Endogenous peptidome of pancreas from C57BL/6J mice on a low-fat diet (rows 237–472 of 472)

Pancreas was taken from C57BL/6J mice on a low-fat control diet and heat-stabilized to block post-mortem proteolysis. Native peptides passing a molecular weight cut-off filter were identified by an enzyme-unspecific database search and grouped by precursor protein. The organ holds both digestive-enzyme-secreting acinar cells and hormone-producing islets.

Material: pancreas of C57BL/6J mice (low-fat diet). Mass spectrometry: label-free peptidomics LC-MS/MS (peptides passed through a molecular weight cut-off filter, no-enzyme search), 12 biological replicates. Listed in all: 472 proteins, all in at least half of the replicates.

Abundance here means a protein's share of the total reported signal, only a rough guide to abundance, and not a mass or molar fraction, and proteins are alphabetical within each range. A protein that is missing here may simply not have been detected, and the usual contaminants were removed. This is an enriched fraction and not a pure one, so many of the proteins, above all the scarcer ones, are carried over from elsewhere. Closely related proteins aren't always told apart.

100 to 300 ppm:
Arf4/Arf5
Cavin1
Cbs
Cckar
Cd163
Cd99l2
Crip1
Dnajb9
Efhd2
Eif4b
Fkbp2
Gamt
H1-3
H2ac20
Hist2h2aa1
Hmgb2
Hspb1
Igf1
Krtcap2
Mif
Npy
Os9
Paip2b
Pdia3
Prr15l
Prss3
Ptprn2
Rap1gap2
Rbm3
Rpn2
Serpina3k
Serpinb6
Smim13
Smpdl3a
Tma7
Tpm1

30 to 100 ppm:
Acadsb
Aif1
Ak4
Ap3s1
Apoa1
Appl2
Asah1
Atox1
Atp5f1b
Atp5f1e
Atp5mj
Bcap31
Bsg
Calu
Carhsp1
Cd34
Cers2
Cfl1
Chmp2a
Clptm1l
Copb2
Copz2
Cox7c
Ctnnb1
Ctsa
Ctsf
Ctsl
Ddx3x
Dpp7
Dpysl2
Echdc2
Edf1
Eif3f
Eif4g1
Eif5
Esd
Fabp4
Gp2
Gstm1
Hm13
Hmgn1
Hmgn5
Hnrnpa3
Kdsr
Klk14
Lats1
Letm1
Lgals1
Lmf2
Map4
Marcks
Mesd
Mia2
Mpv17l
Mtpn
Myadm
Naca
Nat8f1/Nat8b-ps
Ndufb1
Nenf
Niban1
Nme2
Nsfl1c
Nucb1
Phb2
Pld3
Ppib
Prdx1
Prdx5
Psmc1
Rbm47
Reg2
Rell1
Rere
Retreg3
Rpl23
Rpl39/Rpl39l
Rpl6
Rpl7a
Rpl8
Rps27a
Rps29
Rps7
Rpsa
S100a11
Sars1
Scp2
Selenop
Septin7
Sfxn1
Sh3bgrl3
Slc25a35/Slc25a34
Slc35c1
Sptan1
Syngr2
Tcf25
Tmbim6
Tmem109
Tmem214
Tpd52l1
Try5
Tubb4b/Tubb5/Tubb4a
Txn
Uba5
Ubqln2
Ufm1
Uggt1
Uqcr11
Vdac1
Vwa5a
Ybx1
Ybx3
Ywhae
Ywhaz
Zg16

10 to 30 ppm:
Alcam
Aldh7a1
Anp32a
Apoa4
Arhgap1
Atxn10
Banf1
Ccpg1
Chchd2
Cks1b
Cnpy2
Cox4i1
Cox5b
Creld2
Dnajc8
Eef2
Eif3a
Eif4ebp1
Fam174b
Hdgfl2
Hnrnpa2b1
Hsd17b13
Idh2
Jup
Kars1
Lrpprc
Micos13
mt-Nd2
Nars1
Ndufa3
Ndufa8
Ndufb3
Pck2
Plagl1
Ppy
Psmd4
Psmd7
Pzp
Rcc2
Rpl21
Rpl23a
Rpl3
Rps4x
Rtl1
Scarb2
Sec61g
Serpina1a
Sf3b2
Sgta
Slc25a5
Slc7a5
Snx3
Sod1
Spcs3
Srp54
Srp68
Suclg2
Surf4
Tomm20
Tpp1
Tppp
Ube2l3
Uqcrb
Vars1
Zyx

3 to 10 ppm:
Ccdc124
Crip2
Eif4a1/Eif4a2
Eif4ebp2
M6pr
Mdh2
Mrc1
Ppt1
Pqbp1
Psmb4
Ralbp1
Scpep1
Sec61a1
Slc27a4
Slc3a2
Snap23
St6galnac4
Ubxn4
Yars1

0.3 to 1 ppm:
Rpl36